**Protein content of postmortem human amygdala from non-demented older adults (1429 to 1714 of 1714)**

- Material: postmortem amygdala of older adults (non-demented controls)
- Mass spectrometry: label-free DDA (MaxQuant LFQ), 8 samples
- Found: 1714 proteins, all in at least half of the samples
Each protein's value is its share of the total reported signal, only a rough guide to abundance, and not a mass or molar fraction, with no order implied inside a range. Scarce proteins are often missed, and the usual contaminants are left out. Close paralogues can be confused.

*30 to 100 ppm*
- Isobutyryl-CoA dehydrogenase, mitochondrial (ACAD8)
- Acyl-coenzyme A thioesterase 1 (ACOT1)
- Fatty acid CoA ligase Acsl3 (ACSL3)
- Acylphosphatase-1 (ACYP1)
- Adhesion G protein-coupled receptor L1 (ADGRL1)
- Mitochondrial inner membrane m-AAA protease component AFG3L2 (AFG3L2)
- Agrin (AGRN)
- Aminoacyl tRNA synthase complex-interacting multifunctional protein 1 (AIMP1)
- AH receptor-interacting protein (AIP)
- Aldo-keto reductase family 1 member C3 (AKR1C3)
- AP-1 complex subunit mu-1 (AP1M1)
- Brefeldin A-inhibited guanine nucleotide-exchange protein 3 (ARFGEF3)
- Arfaptin-2 (ARFIP2)
- Rho GTPase-activating protein 26 (ARHGAP26)
- Rho GTPase-activating protein 35 (ARHGAP35)
- Rho GTPase-activating protein 44 (ARHGAP44)
- ADP-ribosylation factor-like protein 2 (ARL2)
- Armadillo repeat-containing protein 1 (ARMC1)
- Arf-GAP with SH3 domain, ANK repeat and PH domain-containing protein 1 (ASAP1)
- Aspartoacylase (ASPA)
- ATPase family AAA domain-containing protein 3A (ATAD3A)
- Sodium/potassium-transporting ATPase subunit beta-3 (ATP1B3)
- Plasma membrane calcium-transporting ATPase 3 (ATP2B3)
- Probable phospholipid-transporting ATPase IIA (ATP9A)
- ATP synthase mitochondrial F1 complex assembly factor 1 (ATPAF1)
- Late secretory pathway protein AVL9 homolog (AVL9)
- BAG family molecular chaperone regulator 3 (BAG3)
- BCAS3 microtubule associated cell migration factor (BCAS3)
- 2-oxoisovalerate dehydrogenase subunit alpha, mitochondrial (BCKDHA)
- Breakpoint cluster region protein (BCR)
- Calcium/calmodulin-dependent protein kinase kinase 2 (CAMKK2)
- Capping protein, Arp2/3 and myosin-I linker protein 2 (CARMIL2)
- Caveolae-associated protein 1 (CAVIN1)
- Cyclin-Y (CCNY)
- Cdc42 effector protein 4 (CDC42EP4)
- Centrosomal protein of 170 kDa protein B (CEP170B)
- MICOS complex subunit MIC19 (CHCHD3)
- Cysteine and histidine-rich domain-containing protein 1 (CHORDC1)
- CLIP-associating protein 2 (CLASP2)
- Calsyntenin-1 (CLSTN1)
- Connector enhancer of kinase suppressor of ras 2 (CNKSR2)
- Cytochrome c oxidase assembly factor 6 homolog (COA6)
- Bifunctional coenzyme A synthase (COASY)
- Collagen alpha-1(XVIII) chain (COL18A1)
- Collagen alpha-3(VI) chain (COL6A3)
- Coatomer subunit alpha (COPA)
- Ceruloplasmin (CP)
- CRACD-like protein (CRACDL)
- Dihydropyrimidinase-related protein 1 (CRMP1)
- Casein kinase II subunit alpha' (CSNK2A2)
- Catenin delta-1 (CTNND1)
- Cytochrome b5 type B (CYB5B)
- NADH-cytochrome b5 reductase 1 (CYB5R1)
- NADH-cytochrome b5 reductase 2 (CYB5R2)
- Probable ATP-dependent RNA helicase DDX5 (DDX5)
- Diablo IAP-binding mitochondrial protein (DIABLO)
- DnaJ homolog subfamily A member 3, mitochondrial (DNAJA3)
- DnaJ homolog subfamily C member 11 (DNAJC11)
- Aspartyl aminopeptidase (DNPEP)
- Eukaryotic translation initiation factor 2 subunit 1 (EIF2S1)
- Eukaryotic translation initiation factor 3 subunit I (EIF3I)
- Eukaryotic translation initiation factor 3 subunit J (EIF3J)
- Eukaryotic translation initiation factor 6 (EIF6)
- EARP and GARP complex-interacting protein 1 (EIPR1)
- ELAV-like protein 1 (ELAVL1)
- Endonuclease domain-containing 1 protein (ENDOD1)
- Bifunctional epoxide hydrolase 2 (EPHX2)
- ERC protein 2 (ERC2)
- ERO1-like protein alpha (ERO1A)
- Exocyst complex component 1 (EXOC1)
- Exocyst complex component 8 (EXOC8)
- Oxaloacetate tautomerase FAHD2A, mitochondrial (FAHD2A)
- F-box/LRR-repeat protein 16 (FBXL16)
- Fibrinogen alpha chain (FGA)
- Fibrinogen beta chain (FGB)
- Acidic fibroblast growth factor intracellular-binding protein (FIBP)
- Far upstream element-binding protein 1 (FUBP1)
- Tyrosine-protein kinase Fyn (FYN)
- Lysosomal alpha-glucosidase (GAA)
- G-protein coupled receptor family C group 5 member B (GPRC5B)
- Glycogen synthase kinase-3 beta (GSK3B)
- Glutathione S-transferase theta-1 (GSTT1)
- Guanylate cyclase soluble subunit beta-1 (GUCY1B1)
- Hepatoma-derived growth factor (HDGF)
- Huntingtin-interacting protein 1-related protein (HIP1R)
- Heterogeneous nuclear ribonucleoprotein H (HNRNPH1)
- Heterogeneous nuclear ribonucleoprotein U-like protein 2 (HNRNPUL2)
- Heterochromatin protein 1-binding protein 3 (HP1BP3)
- Huntingtin (HTT)
- Isoleucine--tRNA ligase, cytoplasmic (IARS1)
- Immunoglobulin heavy constant mu (IGHM)
- Scaffold protein ILK (ILK)
- Inositol polyphosphate-4-phosphatase type I A (INPP4A)
- Immunity-related GTPase family Q protein (IRGQ)
- Inositol-tetrakisphosphate 1-kinase (ITPK1)
- Inositol-trisphosphate 3-kinase A (ITPKA)
- Katanin p60 ATPase-containing subunit A-like 1 (KATNAL1)
- Kinesin-like protein KIF3A (KIF3A)
- Importin subunit alpha-4 (KPNA3)
- Laminin subunit gamma-1 (LAMC1)
- Ragulator complex protein LAMTOR1 (LAMTOR1)
- LIM and calponin homology domains-containing protein 1 (LIMCH1)
- Leucine-rich repeat and immunoglobulin-like domain-containing nogo receptor-interacting protein 1 (LINGO1)
- Lamin-B1 (LMNB1)
- Leucine-rich repeat-containing protein 40 (LRRC40)
- Leucine-rich repeat-containing protein 57 (LRRC57)
- Acyl-protein thioesterase 2 (LYPLA2)
- MAP kinase-activating death domain protein (MADD)
- Dual specificity mitogen-activated protein kinase kinase 2 (MAP2K2)
- MAP7 domain-containing protein 1 (MAP7D1)
- C-Jun-amino-terminal kinase-interacting protein 3 (MAPK8IP3)
- Methylcrotonoyl-CoA carboxylase subunit alpha, mitochondrial (MCCC1)
- Methyltransferase-like 26 (METTL26)
- Mitochondrial fission factor (MFF)
- Mitofusin-2 (MFN2)
- MAGUK p55 subfamily member 2 (MPP2)
- ATP synthase F(0) complex subunit 8 (MT-ATP8)
- S-methyl-5'-thioadenosine phosphorylase (MTAP)
- Mitochondrial fission regulator 1-like (MTFR1L)
- Diphosphomevalonate decarboxylase (MVD)
- Myelin expression factor 2 (MYEF2)
- Myosin-11 (MYH11)
- Myosin-14 (MYH14)
- Myosin light chain kinase, smooth muscle (MYLK)
- NEDD8-activating enzyme E1 regulatory subunit (NAE1)
- Neurobeachin (NBEA)
- Nuclear receptor coactivator 7 (NCOA7)
- NADH dehydrogenase [ubiquinone] 1 beta subcomplex subunit 3 (NDUFB3)
- Ribosyldihydronicotinamide dehydrogenase [quinone] (NQO2)
- ADP-sugar pyrophosphatase (NUDT5)
- Noelin (OLFM1)
- 4'-phosphopantetheine phosphatase (PANK4)
- Pre-B-cell leukemia transcription factor-interacting protein 1 (PBXIP1)
- Protein piccolo (PCLO)
- Neuroendocrine convertase 2 (PCSK2)
- 2',5'-phosphodiesterase 12 (PDE12)
- Protein disulfide-isomerase A4 (PDIA4)
- [Pyruvate dehydrogenase (acetyl-transferring)] kinase isozyme 2, mitochondrial (PDK2)
- PDZ and LIM domain protein 5 (PDLIM5)
- Phosphatidylinositol-binding clathrin assembly protein (PICALM)
- cAMP-dependent protein kinase inhibitor alpha (PKIA)
- Perilipin-3 (PLIN3)
- Plastin-3 (PLS3)
- Plexin-A1 (PLXNA1)
- Plexin-A4 (PLXNA4)
- Inorganic pyrophosphatase 2, mitochondrial (PPA2)
- Protein phosphatase 1E (PPM1E)
- Serine/threonine-protein phosphatase 2A 56 kDa regulatory subunit gamma isoform (PPP2R5C)
- Protein arginine N-methyltransferase 1 (PRMT1)
- Protein arginine N-methyltransferase 5 (PRMT5)
- Phosphoribosyl pyrophosphate synthase-associated protein 1 (PRPSAP1)
- PC4 and SFRS1-interacting protein (PSIP1)
- 26S proteasome non-ATPase regulatory subunit 5 (PSMD5)
- Tyrosine-protein phosphatase non-receptor type 23 (PTPN23)
- Receptor-type tyrosine-protein phosphatase-like N (PTPRN)
- Pseudouridine-5'-phosphatase (PUDP)
- Ras-related protein Rab-18 (RAB18)
- Rab3 GTPase-activating protein non-catalytic subunit (RAB3GAP2)
- Ras-related protein Rab-5A (RAB5A)
- mRNA export factor RAE1 (RAE1)
- Ras-related protein Rap-1b (RAP1B/RAP1BL)
- Rap1 GTPase-activating protein 2 (RAP1GAP2)
- Ras-related protein Rap-2b (RAP2B)
- Rap guanine nucleotide exchange factor 2 (RAPGEF2)
- RasGAP-activating-like protein 1 (RASAL1)
- Reticulocalbin-1 (RCN1)
- Rho-related GTP-binding protein RhoG (RHOG)
- Aminopeptidase B (RNPEP)
- Large ribosomal subunit protein eL22 (RPL22)
- Large ribosomal subunit protein eL30 (RPL30)
- Large ribosomal subunit protein uL18 (RPL5)
- Large ribosomal subunit protein eL8 (RPL7A)
- Dolichyl-diphosphooligosaccharide--protein glycosyltransferase subunit 1 (RPN1)
- Small ribosomal subunit protein uS8 (RPS15A)
- Small ribosomal subunit protein eS1 (RPS3A)
- Small ribosomal subunit protein eS4, X isoform (RPS4X)
- Ribosomal protein S6 kinase alpha-2 (RPS6KA2)
- Protein S100-A6 (S100A6)
- Small COPII coat GTPase SAR1A (SAR1A)
- Serine--tRNA ligase, mitochondrial (SARS2)
- Myotubularin-related protein 5 (SBF1)
- Protein SCAI (SCAI)
- Secretory carrier-associated membrane protein 3 (SCAMP3)
- Protein SEC13 homolog (SEC13)
- Protein transport protein Sec23A (SEC23A)
- Protein transport protein Sec24C (SEC24C)
- Septin-10 (SEPTIN10)
- Sideroflexin-5 (SFXN5)
- SH3 and multiple ankyrin repeat domains protein 2 (SHANK2)
- SH3 and multiple ankyrin repeat domains protein 3 (SHANK3)
- Sodium-dependent proline transporter (SLC6A7)
- Sodium/calcium exchanger 1 (SLC8A1)
- Sodium/hydrogen exchanger 6 (SLC9A6)
- SRA stem-loop-interacting RNA-binding protein, mitochondrial (SLIRP)
- Syntaphilin (SNPH)
- Sorting nexin-27 (SNX27)
- Sorting nexin-5 (SNX5)
- Sepiapterin reductase (SPR)
- SLIT-ROBO Rho GTPase-activating protein 2 (SRGAP2/SRGAP2B/SRGAP2C)
- SLIT-ROBO Rho GTPase-activating protein 3 (SRGAP3)
- Signal recognition particle 14 kDa protein (SRP14)
- Serine racemase (SRR)
- Serine/arginine-rich splicing factor 1 (SRSF1)
- Serine/arginine-rich splicing factor 7 (SRSF7)
- Signal transducer and activator of transcription 1-alpha/beta (STAT1)
- Stomatin (STOM)
- Striatin (STRN)
- Syntaxin-binding protein 3 (STXBP3)
- Syntaxin-binding protein 5 (STXBP5)
- Synapse-associated protein 1 (SYAP1)
- Synaptotagmin-12 (SYT12)
- Tubulin-specific chaperone E (TBCE)
- Transcription factor A, mitochondrial (TFAM)
- Protein-glutamine gamma-glutamyltransferase 2 (TGM2)
- Thimet oligopeptidase (THOP1)
- Mitochondrial import inner membrane translocase subunit TIM44 (TIMM44)
- Triokinase/FMN cyclase (TKFC)
- Transmembrane emp24 domain-containing protein 10 (TMED10)
- Transmembrane protein 65 (TMEM65)
- Tenascin (TNC)
- Transportin-1 (TNPO1)
- Tumor protein D53 (TPD52L1)
- Tripeptidyl-peptidase 2 (TPP2)
- Trafficking protein particle complex subunit 4 (TRAPPC4)
- Transcription intermediary factor 1-beta (TRIM28)
- Tripartite motif-containing protein 3 (TRIM3)
- E3 ubiquitin-protein ligase TRIM36 (TRIM36)
- Triple functional domain protein (TRIO)
- Translin (TSN)
- Thiosulfate:glutathione sulfurtransferase (TSTD1)
- Transthyretin (TTR)
- Thioredoxin domain-containing protein 5 (TXNDC5)
- Ubiquitin-like modifier-activating enzyme 6 (UBA6)
- SUMO-conjugating enzyme UBC9 (UBE2I)
- Ubiquitin-conjugating enzyme E2 K (UBE2K)
- Ubiquitin-conjugating enzyme E2 Z (UBE2Z)
- E3 UFM1-protein ligase 1 (UFL1)
- Cytochrome b-c1 complex subunit 6, mitochondrial (UQCRH)
- Ubiquitin carboxyl-terminal hydrolase 9X (USP9X/USP9Y)
- Vesicle-associated membrane protein 1 (VAMP1)
- Valine--tRNA ligase (VARS1)
- Vacuolar protein sorting-associated protein 45 (VPS45)
- Vacuolar protein sorting-associated protein 51 homolog (VPS51)
- Vacuolar protein sorting-associated protein 52 homolog (VPS52)
- von Willebrand factor A domain-containing protein 5A (VWA5A)
- WD repeat-containing protein 13 (WDR13)
- WD repeat-containing protein 48 (WDR48)
- Exportin-7 (XPO7)

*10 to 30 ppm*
- Adenosine kinase (ADK)
- Apical junction component 1 homolog (AJM1)
- Armadillo repeat-containing protein 10 (ARMC10)
- Uncharacterized protein C1orf198 (C1orf198)
- Caldesmon (CALD1)
- Contactin-2 (CNTN2)
- Collagen alpha-2(VI) chain (COL6A2)
- Proteasome adapter and scaffold protein ECM29 (ECPAS)
- EH domain-containing protein 2 (EHD2)
- Eukaryotic translation initiation factor 3 subunit E (EIF3E)
- Eukaryotic initiation factor 4A-III (EIF4A3)
- ERI1 exoribonuclease 3 (ERI3)
- Exocyst complex component 4 (EXOC4)
- Peptidyl-prolyl cis-trans isomerase FKBP8 (FKBP8)
- Formin-like protein 2 (FMNL2)
- RNA-binding protein FUS (FUS)
- Gamma-aminobutyric acid type B receptor subunit 2 (GABBR2)
- 1,4-alpha-glucan-branching enzyme (GBE1)
- 5'-deoxynucleotidase HDDC2 (HDDC2)
- (3R)-3-hydroxyacyl-CoA dehydrogenase (HSD17B8)
- Basement membrane-specific heparan sulfate proteoglycan core protein (HSPG2)
- Iron-sulfur cluster assembly enzyme ISCU (ISCU)
- Integral membrane protein 2B (ITM2B)
- Laminin subunit alpha-5 (LAMA5)
- ADP-ribose glycohydrolase MACROD2 (MACROD2)
- Magnesium-dependent phosphatase 1 (MDP1)
- Mitochondrial amidoxime reducing component 2 (MTARC2)
- Nidogen-1 (NID1)
- Nischarin (NISCH)
- NudC domain-containing protein 3 (NUDCD3)
- Uridine diphosphate glucose pyrophosphatase NUDT14 (NUDT14)
- Phosphoribosylformylglycinamidine synthase (PFAS)
- Phospholipid phosphatase 3 (PLPP3)
- Retinol dehydrogenase 11 (RDH11)
- Retinol dehydrogenase 13 (RDH13)
- Mitochondrial Rho GTPase 1 (RHOT1)
- Large ribosomal subunit protein eL14 (RPL14)
- Sortilin (SORT1)